Title: PE 18:2_18:1

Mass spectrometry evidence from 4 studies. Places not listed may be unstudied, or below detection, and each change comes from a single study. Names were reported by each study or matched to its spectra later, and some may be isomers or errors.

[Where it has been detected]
• U2OS cells (Homo sapiens)  1 study
• lung (Mus musculus)  1 study
• lung (Mus musculus with Mycobacterium tuberculosis)  1 study
• blood serum (Mus musculus)  1 study
• CD8+ T cells (Mus musculus)  1 study

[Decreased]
• human U2OS osteosarcoma cells expressing Dmr-PERK | dimerizer (24 h) vs untreated | 2.2-fold (n=3)